Title: SAUSA300_1004 (Uncharacterized protein) in Staphylococcus aureus

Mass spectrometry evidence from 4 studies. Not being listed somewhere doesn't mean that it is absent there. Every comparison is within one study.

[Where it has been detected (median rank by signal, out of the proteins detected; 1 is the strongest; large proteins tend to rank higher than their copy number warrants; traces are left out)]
- cultured cells	no. 770 of 1300 (4 studies, 590 to 1300)

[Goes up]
- Staphylococcus aureus USA300 JE2 cultures in BHI broth; cefazolin (16 µg/mL) vs untreated: 2.2-fold (n=3)
- Staphylococcus aureus JE2 (MRSA) cultures grown on agar; growth in milk vs growth on BHI: 2.6-fold (n=5)
- Staphylococcus aureus JE2 (MRSA) cultures grown on agar; growth in milk vs growth on bovine serum: 1.7-fold (n=5)